**Rotenone and malonate with palmitate: extramitochondrial buffer of isolated mouse skeletal muscle mitochondria**

Isolated mitochondria from female C57BL/6J mouse skeletal muscle were incubated for 20 minutes with 9 µM palmitate, with or without rotenone and malonate. Rotenone blocks complex I of the respiratory chain. Malonate competitively inhibits succinate dehydrogenase (complex II). Together they block electron entry from NADH and succinate and slow the TCA cycle, while electrons from β-oxidation can still enter through the electron-transferring flavoprotein. Metabolites in the buffer outside the mitochondria were measured by GC-MS.

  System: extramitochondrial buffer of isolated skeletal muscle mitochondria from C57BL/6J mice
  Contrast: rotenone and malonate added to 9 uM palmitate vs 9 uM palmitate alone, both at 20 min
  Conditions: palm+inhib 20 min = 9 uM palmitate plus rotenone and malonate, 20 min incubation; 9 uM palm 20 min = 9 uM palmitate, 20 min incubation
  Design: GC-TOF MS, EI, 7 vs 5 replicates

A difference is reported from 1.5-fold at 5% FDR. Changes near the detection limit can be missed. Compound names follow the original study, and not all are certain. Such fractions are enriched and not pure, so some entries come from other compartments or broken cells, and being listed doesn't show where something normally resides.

Of 51 compounds compared, 10 were higher and 6 lower in “palm+inhib 20 min” than in “9 uM palm 20 min”.

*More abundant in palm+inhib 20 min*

| name | fold | replicates agreeing |
| --- | --- | --- |
| AMP | 6.2x | 6/7 |
| Palmitic acid | 3.2x | 7/7 |
| Inosine | 3.2x | 7/7 |
| 3-Hydroxybutyric acid | 2.3x | 7/7 |
| Phosphoethanolamine | 2.1x | 7/7 |
| Palmitoleic acid | 2.1x | 7/7 |
| Oleic acid | 2.1x | 7/7 |
| Linoleic acid | 1.9x | 6/7 |
| Cholesterol | 1.8x | 7/7 |
| Myristic acid | 1.7x | 7/7 |

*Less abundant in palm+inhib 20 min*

| metabolite | fold | replicates agreeing |
| --- | --- | --- |
| 2-Oxoglutaric acid | 13x | 7/7 |
| Elaidic acid | 3x | 7/7 |
| Citric acid | 2.6x | 7/7 |
| Isoleucine | 2.4x | 7/7 |
| Lysine | 1.9x | 6/7 |
| Tyrosine | 1.9x | 7/7 |

With the inhibitors present, palmitate and several other free fatty acids (palmitoleic, oleic, linoleic and myristic acid) stayed higher in the buffer, consistent with less fatty acid being taken up and oxidized, although elaidic acid fell. 3-Hydroxybutyrate and AMP rose, while 2-oxoglutarate and citrate fell, as expected when NADH cannot be reoxidized and the TCA cycle slows.